## P62803 (Histone H4) in Homo sapiens

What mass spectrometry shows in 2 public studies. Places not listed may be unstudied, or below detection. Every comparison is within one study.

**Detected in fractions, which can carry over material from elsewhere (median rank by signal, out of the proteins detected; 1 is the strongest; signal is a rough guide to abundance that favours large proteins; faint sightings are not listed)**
engineered vascular tissue, ECM-enriched extract (guanidine) [rank 3 of 7800 (1 study)]
vascular smooth muscle cells, extracellular vesicles [rank 5 of 3900 (1 study)]
engineered vascular tissue, soluble extract [rank 320 of 8100 (1 study)]

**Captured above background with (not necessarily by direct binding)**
guanidine-extracted ECM-enriched fraction vs tissue lysis buffer soluble fraction [engineered vascular tissues (fibrin-based 3D hydrogels) from primary human aortic smooth muscle cells, deglycosylated]: 99x (n=7)